== At5g19485 – Translation initiation factor eIF2B subunit gamma, Arabidopsis thaliana [AT5G19485] ==

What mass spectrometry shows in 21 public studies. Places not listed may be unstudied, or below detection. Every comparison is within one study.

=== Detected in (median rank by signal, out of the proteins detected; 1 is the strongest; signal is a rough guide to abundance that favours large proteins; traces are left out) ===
mature pollen	rank 1100 of 3700 (1 study)
cell suspension culture	rank 1300 of 4800 (1 study)
cultured cells	rank 1400 of 3500 (3 studies, 1200 to 3500)
whole plant	rank 2600 of 5400 (2 studies, 2200 to 3000)
seedling	rank 2800 of 6100 (5 studies, 2600 to 4100)
seed	rank 3400 of 7800 (1 study)
leaf	rank 3000 of 4300 (1 study)
root	rank 3800 of 6400 (2 studies, 2000 to 5500)

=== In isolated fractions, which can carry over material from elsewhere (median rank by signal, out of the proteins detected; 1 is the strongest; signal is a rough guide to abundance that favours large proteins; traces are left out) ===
cell suspension culture, soluble fraction	rank 670 of 6000 (1 study)

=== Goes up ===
lincomycin vs untreated, in Col-0 — 6-day-old Arabidopsis thaliana Col-0 seedlings — 2.1-fold (n=3)
var1-1 mutant vs wild type, under cold stress at 12 °C — whole Arabidopsis thaliana plants — quantified only in var1 cold (n=3)

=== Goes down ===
90 min twilight vs 0 min twilight in wild type — rosettes of Arabidopsis thaliana Col-0 plants grown in 12 h light/12 h dark — 2.2-fold (n=4)
imbibed (48 h) vs after-ripened seeds, monosomal fraction — seeds of Arabidopsis thaliana accession Cvi-0 — 3.9-fold (n=3)
Cvi-0 vs Col-0, imbibed seeds, polysomal fraction — seeds of Arabidopsis thaliana accession Cvi-0 vs seeds of Arabidopsis thaliana accession Col-0 — 2.7-fold (n=3)
carbon starvation vs control with carbon — Arabidopsis thaliana Col-0 plants — 2.7-fold (n=4)
nitrogen starvation vs control with nitrogen — Arabidopsis thaliana Col-0 plants — 3-fold (n=4)
carbon starvation vs control with carbon, in atg7 knockout — Arabidopsis thaliana plants — 1.7-fold (n=4)
nitrogen starvation vs control with nitrogen, in atg8 nine-gene mutant — Arabidopsis thaliana plants — 3.1-fold (n=4)